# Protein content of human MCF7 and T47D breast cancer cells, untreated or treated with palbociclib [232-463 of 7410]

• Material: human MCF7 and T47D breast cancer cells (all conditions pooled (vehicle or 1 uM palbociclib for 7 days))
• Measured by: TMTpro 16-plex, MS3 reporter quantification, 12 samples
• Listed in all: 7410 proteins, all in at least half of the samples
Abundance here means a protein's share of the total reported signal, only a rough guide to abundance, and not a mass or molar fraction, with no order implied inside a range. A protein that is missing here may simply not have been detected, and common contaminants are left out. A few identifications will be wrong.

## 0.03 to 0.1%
ABCE1 (ATP-binding cassette sub-family E member 1); ACACA (Acetyl-CoA carboxylase 1); ACADVL (Very long-chain specific acyl-CoA dehydrogenase, mitochondrial); ACIN1 (Apoptotic chromatin condensation inducer in the nucleus); ACO2 (Aconitate hydratase, mitochondrial); ACTB (Actin, cytoplasmic 1); ACTN1 (Alpha-actinin-1); AFG3L2 (Mitochondrial inner membrane m-AAA protease component AFG3L2); AIFM1 (Apoptosis-inducing factor 1, mitochondrial); ALDH18A1 (Delta-1-pyrroline-5-carboxylate synthase); ALDH7A1 (Alpha-aminoadipic semialdehyde dehydrogenase); ANXA5 (Annexin A5); AP1G1 (AP-1 complex subunit gamma-1); AP3B1 (AP-3 complex subunit beta-1); ARCN1 (Coatomer subunit delta); ARMT1 (Damage-control phosphatase ARMT1); ARPC2 (Actin-related protein 2/3 complex subunit 2); ATXN2L (Ataxin-2-like protein); BAG3 (BAG family molecular chaperone regulator 3).
BAZ1B (Tyrosine-protein kinase BAZ1B); BZW1 (eIF5-mimic protein 2); CAPN1 (Calpain-1 catalytic subunit); CAPZB (F-actin-capping protein subunit beta); CAST (Calpastatin); CCT2 (T-complex protein 1 subunit beta); CCT3 (T-complex protein 1 subunit gamma); CCT4 (T-complex protein 1 subunit delta); CCT6A (T-complex protein 1 subunit zeta); CDC42BPB (Serine/threonine-protein kinase MRCK beta); CNDP2 (Cytosolic non-specific dipeptidase); COPG1 (Coatomer subunit gamma-1); CORO1C (Coronin-1C); CPNE3 (Copine-3); CS (Citrate synthase, mitochondrial); CTNND1 (Catenin delta-1); DARS1 (Aspartate--tRNA ligase, cytoplasmic); DCTN1 (Dynactin subunit 1); DDX1 (ATP-dependent RNA helicase DDX1).
DDX5 (Probable ATP-dependent RNA helicase DDX5); DHX15 (ATP-dependent RNA helicase DHX15); DLD (Dihydrolipoyl dehydrogenase, mitochondrial); DNM2 (Dynamin-2); ECHS1 (Enoyl-CoA hydratase, mitochondrial); EFTUD2 (116 kDa U5 small nuclear ribonucleoprotein component); EIF3B (Eukaryotic translation initiation factor 3 subunit B); EIF3E (Eukaryotic translation initiation factor 3 subunit E); EIF3J (Eukaryotic translation initiation factor 3 subunit J); EIF3L (Eukaryotic translation initiation factor 3 subunit L); EIF4B (Eukaryotic translation initiation factor 4B); EIF4G2 (Eukaryotic translation initiation factor 4 gamma 2); EIF5B (Eukaryotic translation initiation factor 5B); ELAPOR1 (Endosome/lysosome-associated apoptosis and autophagy regulator 1); EML1 (Echinoderm microtubule-associated protein-like 1); EPS15L1 (Epidermal growth factor receptor substrate 15-like 1); ERP29 (Endoplasmic reticulum resident protein 29); ETF1 (Eukaryotic peptide chain release factor subunit 1); ETFB (Electron transfer flavoprotein subunit beta).
FARSB (Phenylalanine--tRNA ligase beta subunit); FKBP15 (FK506-binding protein 15); GAPVD1 (GTPase-activating protein and VPS9 domain-containing protein 1); GARS1 (Glycine--tRNA ligase); GART (Trifunctional purine biosynthetic protein adenosine-3); GDI2 (Rab GDP dissociation inhibitor beta); GEMIN5 (Gem-associated protein 5); GFM1 (Elongation factor G, mitochondrial); GOLGA2 (Golgin subfamily A member 2); GOLGA3 (Golgin subfamily A member 3); GPI (Glucose-6-phosphate isomerase); GSPT1 (Eukaryotic peptide chain release factor GTP-binding subunit ERF3A); H1-5 (Histone H1.5); H4C1 (Histone H4); HCFC1 (Host cell factor 1); HEATR1 (HEAT repeat-containing protein 1); HNRNPA1 (Heterogeneous nuclear ribonucleoprotein A1); HNRNPUL2 (Heterogeneous nuclear ribonucleoprotein U-like protein 2); HSD17B4 (Peroxisomal multifunctional enzyme type 2).
HTATSF1 (17S U2 SnRNP complex component HTATSF1); IARS2 (Isoleucine--tRNA ligase, mitochondrial); IDE (Insulin-degrading enzyme); IDH2 (Isocitrate dehydrogenase [NADP], mitochondrial); IGF2R (Cation-independent mannose-6-phosphate receptor); ILF3 (Interleukin enhancer-binding factor 3); ITGB1 (Integrin beta-1); ITPR3 (Inositol 1,4,5-trisphosphate-gated calcium channel ITPR3); JUP (Junction plakoglobin); KARS1 (Lysine--tRNA ligase); KPNB1 (Importin subunit beta-1); LARP1 (La-related protein 1); LARS1 (Leucine--tRNA ligase, cytoplasmic); LASP1 (LIM and SH3 domain protein 1); LDHA (L-lactate dehydrogenase A chain); LMNB2 (Lamin-B2); LRBA (Lipopolysaccharide-responsive and beige-like anchor protein); LRRC59 (Leucine-rich repeat-containing protein 59); LRRFIP1 (Leucine-rich repeat flightless-interacting protein 1).
LTA4H (Leukotriene A-4 hydrolase); LUC7L3 (Luc7-like protein 3); MACROH2A1 (Core histone macro-H2A.1); MAGED2 (Melanoma-associated antigen D2); MARS1 (Methionine--tRNA ligase, cytoplasmic); MATR3 (Matrin-3); MCCC2 (Methylcrotonoyl-CoA carboxylase beta chain, mitochondrial); MCM2 (DNA replication licensing factor MCM2); MCM4 (DNA replication licensing factor MCM4); MCM5 (DNA replication licensing factor MCM5); MCM6 (DNA replication licensing factor MCM6); MIA3 (Transport and Golgi organization protein 1 homolog); MSH2 (DNA mismatch repair protein Msh2); MTDH (Protein LYRIC); MTREX (Exosome RNA helicase MTR4); MUC5AC (Mucin-5AC); MUC5B (Mucin-5B); MVP (Major vault protein); MYO1D (Unconventional myosin-Id).
NAA15 (N-alpha-acetyltransferase 15, NatA auxiliary subunit); NANS (N-acetylneuraminate-9-phosphate synthase); NAT10 (RNA cytidine acetyltransferase); NIBAN2 (Protein Niban 2); NONO (Non-POU domain-containing octamer-binding protein); NOP56 (Nucleolar protein 56); NSF (Vesicle-fusing ATPase); NSUN2 (RNA cytosine C(5)-methyltransferase NSUN2); NUCB1 (Nucleobindin-1); NUDC (Nuclear migration protein nudC); NUP93 (Nuclear pore complex protein Nup93); NUP98 (Nuclear pore complex protein Nup98-Nup96); OPA1 (Dynamin-like GTPase OPA1, mitochondrial); PA2G4 (Proliferation-associated protein 2G4); PABPC1 (Polyadenylate-binding protein 1); PAICS (Bifunctional phosphoribosylaminoimidazole carboxylase/phosphoribosylaminoimidazole succinocarboxamide synthetase); PDIA6 (Protein disulfide-isomerase A6); PDS5A (Sister chromatid cohesion protein PDS5 homolog A); PDS5B (Sister chromatid cohesion protein PDS5 homolog B).
PDXDC1 (Pyridoxal-dependent decarboxylase domain-containing protein 1); PEBP1 (Phosphatidylethanolamine-binding protein 1); PFKP (ATP-dependent 6-phosphofructokinase, platelet type); PFN1 (Profilin-1); PGAM1 (Phosphoglycerate mutase 1); PLIN3 (Perilipin-3); PLS3 (Plastin-3); POLR2A (DNA-directed RNA polymerase II subunit RPB1); POR (NADPH--cytochrome P450 reductase); PPA2 (Inorganic pyrophosphatase 2, mitochondrial); PPM1G (Protein phosphatase 1G); PPP1R12A (Protein phosphatase 1 regulatory subunit 12A); PRDX2 (Peroxiredoxin-2); PRDX3 (Thioredoxin-dependent peroxide reductase, mitochondrial); PRDX6 (Peroxiredoxin-6); PREX1 (Phosphatidylinositol 3,4,5-trisphosphate-dependent Rac exchanger 1 protein); PRKCSH (Glucosidase 2 subunit beta); PRPF6 (Pre-mRNA-processing factor 6); PSAP (Prosaposin).
PSMA1 (Proteasome subunit alpha type-1); PSMC2 (26S proteasome regulatory subunit 7); PSMC5 (26S proteasome regulatory subunit 8); PSMD11 (26S proteasome non-ATPase regulatory subunit 11); PSMD13 (26S proteasome non-ATPase regulatory subunit 13); PTPN1 (Tyrosine-protein phosphatase non-receptor type 1); QARS1 (Glutamine--tRNA ligase); RACK1 (Small ribosomal subunit protein RACK1); RAN (GTP-binding nuclear protein Ran); RANGAP1 (Ran GTPase-activating protein 1); RARS1 (Arginine--tRNA ligase, cytoplasmic); RBM14 (RNA-binding protein 14); RDX (Radixin); RNPEP (Aminopeptidase B); RO60 (RNA-binding protein RO60); RPL12 (Large ribosomal subunit protein uL11); RPL13A (Large ribosomal subunit protein uL13); RPL28 (Large ribosomal subunit protein eL28); RPL5 (Large ribosomal subunit protein uL18).
RPL6 (Large ribosomal subunit protein eL6); RPL7 (Large ribosomal subunit protein uL30); RPL7A (Large ribosomal subunit protein eL8); RPLP2 (Large ribosomal subunit protein P2); RPS10 (Small ribosomal subunit protein eS10); RPS11 (Small ribosomal subunit protein uS17); RPS19 (Small ribosomal subunit protein eS19); RRP12 (RRP12-like protein); RTCB (RNA-splicing ligase RtcB homolog); RTRAF (RNA transcription, translation and transport factor protein); RUVBL2 (RuvB-like 2); SAFB (Scaffold attachment factor B1); SBDS (Ribosome maturation protein SBDS); SCP2 (Sterol carrier protein 2); SEC31A (Protein transport protein Sec31A); SELENBP1 (Methanethiol oxidase); SERBP1 (SERPINE1 mRNA-binding protein 1); SET (Protein SET); SHTN1 (Shootin-1).
SMARCA5 (SWI/SNF-related matrix-associated actin-dependent regulator of chromatin subfamily A member 5); SMARCC2 (SWI/SNF complex subunit SMARCC2); SMC3 (Structural maintenance of chromosomes protein 3); SMC4 (Structural maintenance of chromosomes protein 4); SOD1 (Superoxide dismutase [Cu-Zn]); SON (Protein SON); SPTBN2 (Spectrin beta chain, non-erythrocytic 2); SRP72 (Signal recognition particle subunit SRP72); SRRM2 (Serine/arginine repetitive matrix protein 2); SRRT (Serrate RNA effector molecule homolog); SRSF1 (Serine/arginine-rich splicing factor 1); ST13 (Hsc70-interacting protein); STMN1 (Stathmin); SUPT16H (FACT complex subunit SPT16); TARS1 (Threonine--tRNA ligase 1, cytoplasmic); TBCA (Tubulin-specific chaperone A); TES (Testin); TJP1 (Tight junction protein 1); TJP2 (Tight junction protein 2).
TMED10 (Transmembrane emp24 domain-containing protein 10); TOMM70 (Mitochondrial import receptor subunit TOM70); TP53BP1 (TP53-binding protein 1); TRAP1 (Heat shock protein 75 kDa, mitochondrial); TRIM33 (E3 ubiquitin-protein ligase TRIM33); TRPS1 (Zinc finger transcription factor Trps1); TXNDC5 (Thioredoxin domain-containing protein 5); UBA2 (SUMO-activating enzyme subunit 2); UBA6 (Ubiquitin-like modifier-activating enzyme 6); UBTF (Nucleolar transcription factor 1); UFL1 (E3 UFM1-protein ligase 1); UGP2 (UTP--glucose-1-phosphate uridylyltransferase); UNC45A (Protein unc-45 homolog A); UPF1 (Regulator of nonsense transcripts 1); USO1 (General vesicular transport factor p115); USP14 (Ubiquitin carboxyl-terminal hydrolase 14); UTRN (Utrophin); VDAC1 (Non-selective voltage-gated ion channel VDAC1); VPS35 (Vacuolar protein sorting-associated protein 35).
XRN2 (5'-3' exoribonuclease 2); YLPM1 (YLP motif-containing protein 1); YWHAG (14-3-3 protein gamma); ZC3H15 (Zinc finger CCCH domain-containing protein 15).